# Tc00.1047053510099.120 – D-isomer specific 2-hydroxyacid dehydrogenase-protein, putative in Trypanosoma cruzi [Q4DAE1]

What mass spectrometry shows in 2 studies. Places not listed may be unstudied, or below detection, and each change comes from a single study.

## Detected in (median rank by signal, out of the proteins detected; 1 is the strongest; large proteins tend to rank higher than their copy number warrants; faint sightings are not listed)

epimastigotes [#8 of 7500 (1 study)]
cultured cells [#12 of 1900 (1 study)]
trypomastigotes [#16 of 3400 (1 study)]
amastigotes [#31 of 4700 (1 study)]
cultured cells [#23 of 1900 (1 study)]

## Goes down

Trypanosoma cruzi CL Brener parasites; amastigote vs epimastigote stage: 3.7× (n=8)